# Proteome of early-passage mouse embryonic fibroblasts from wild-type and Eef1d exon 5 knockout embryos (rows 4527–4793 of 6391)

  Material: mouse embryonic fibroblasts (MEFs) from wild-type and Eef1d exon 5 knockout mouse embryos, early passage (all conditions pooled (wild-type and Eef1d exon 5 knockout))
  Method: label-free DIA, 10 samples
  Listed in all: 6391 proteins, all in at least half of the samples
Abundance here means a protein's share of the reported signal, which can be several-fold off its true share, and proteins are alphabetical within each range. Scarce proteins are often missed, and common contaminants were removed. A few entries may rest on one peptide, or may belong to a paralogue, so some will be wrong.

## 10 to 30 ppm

  Acp6
  Adam12
  Adh7
  Aen
  Aldh6a1
  Alg9
  Alkbh3
  Ampd3
  Antxr1
  Ap3s1
  Arhgap21
  Arhgap23
  Arid2
  Arid5b
  Arl8a
  Bhmt
  Bloc1s3
  Brd7
  C1qtnf5
  Cactin
  Casp9
  Ccdc9
  Cdc42ep2
  Cdk13
  Cdkn1c
  Cdr2l
  Celf1
  Cemip
  Chsy1
  Ciao2b
  Cic
  Clcc1
  Cnot6
  Commd6
  Cops7b
  Coq3
  Cox15
  Cox16
  Cox6a1
  Ctsk
  Cyb5r4
  Cyc1
  Cyhr1
  Dars2
  Dcaf5
  Dcun1d3
  Ddr1
  Ddx58
  Degs1
  Dhrs13
  Diablo
  Dlc1
  Dnaja4
  Dnajc17
  DSCC1
  Dtd2
  Dusp11
  Dym
  Edem3
  Egln1
  Eif4ebp1
  Elovl5
  Eml3
  Ensa
  Epb41
  Epn1
  Eri1
  Exoc5
  Fam111a
  Fam193a
  Fam32a
  Fam76b
  Fbln1
  Fbxo11
  Fbxo30
  Fcsk
  Fgf2
  Fosl2
  Foxo1
  Fst
  Fut8
  GaskbB
  Gcc2
  Gli3
  Glmp
  Glrx2
  Golm2
  Gon4l
  Gpatch4
  Grn
  Gspt2
  Gtf2h2
  Gtf2h4
  Haus8
  Hcfc2
  Hebp2
  Hmgn5
  Il3ra
  Ints10
  Ints2
  Ipo13
  Iqsec1
  Irak4
  Jun
  Kdelr1
  Klhl25
  Klhl9
  Knstrn
  Lama5
  Lgals3bp
  Lrch1
  Lrp10
  Lrrc17
  Lrsam1
  Ltbp3
  Ly75
  Maco1
  Maff
  Mapk7
  Mcl1
  Med27
  Med4
  Med9
  Mex3d
  Mfsd1
  Mgst3
  Mmaa
  Mms19
  Mnat1
  Mpg
  Mpp7
  Mpst
  Mpzl1
  Mrpl27
  Mrpl3
  Mrpl34
  Mrps2
  Mrtfa
  Mrtfb
  Mthfsd
  Mtmr9
  Mtnd4
  Mycbp
  Naf1
  Nbr1
  Ncaph2
  Nck2
  Ndufs6
  Nfic
  Nit1
  Nme7
  Noa1
  Nucks1
  Nudt19
  Nutf2
  Nynrin
  Optn
  Pan3
  Pard3
  Pdxk
  Phf6
  Pkig
  Plaur
  Plxna4
  Pmf1
  Pnkd
  Pnpo
  Polr2e
  Pomgnt1
  Pon3
  Ppm1f
  Ppp2ca
  Ppp2r5a
  Prelid1
  Procr
  Prpf18
  Prrx2
  Psmg3
  Ptcd1
  Ptprk
  Ptrhd1
  Pusl1
  Rab5if
  Rbmx2
  Rftn1
  Rgl1
  Rgn
  Rhoq
  Rnd3
  Rnf7
  Rpusd2
  Rragc
  Rrn3
  Scap
  Scrn3
  Sdhd
  Sema3a
  Septin10
  Septin6
  Sft2d3
  Sgpp1
  Sidt2
  Sigmar1
  Ska3
  Slc20a1
  Slc7a6
  Slc9a1
  Slit3
  Slu7
  Smarca2
  Smg7
  Smg9
  Smim4
  Smug1
  Snip1
  Snx8
  Sord
  Sp3
  Stbd1
  Stim1
  Stk11
  Stk38l
  Suco
  Synrg
  Taf5
  Taf9
  Tasor
  Tbc1d2
  Tbc1d2b
  Tdrd3
  Tgs1
  Timm21
  Tipin
  Tmem168
  Tmem63b
  Tmem87a
  Tmem9b
  Tnfaip8
  Tnfrsf1a
  Tnrc6b
  Tor1a
  Tor1b
  Tor2a
  Tox4
  Trafd1
  Trmt6
  Trmu
  Ttc21b
  Ttf2
  Tuba8
  Tusc3
  Tut7
  Ubac1
  Ube3b
  Uchl3
  Uqcr11
  Vezt
  Vps37c
  Vrk2
  Wdr35
  Wdr45
  Yeats2
  Zeb1
  Zfhx3
  Zfp36l2
  Zgpat
  Znhit6